# A0A0K8RID7 (Elongation factor 1-alpha) in Ixodes ricinus

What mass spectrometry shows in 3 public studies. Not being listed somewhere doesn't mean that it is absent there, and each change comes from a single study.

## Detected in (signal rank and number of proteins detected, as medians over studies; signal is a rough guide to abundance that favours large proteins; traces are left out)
• midgut: #370 of 820 (3 studies, 240 to 400)

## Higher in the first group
• two days of feeding vs unfed, in midgut of Ixodes ricinus nymphs: 2.5-fold (n=3)
• 1 day of feeding vs unfed, in midgut of adult female Ixodes ricinus ticks: 2-fold (n=3)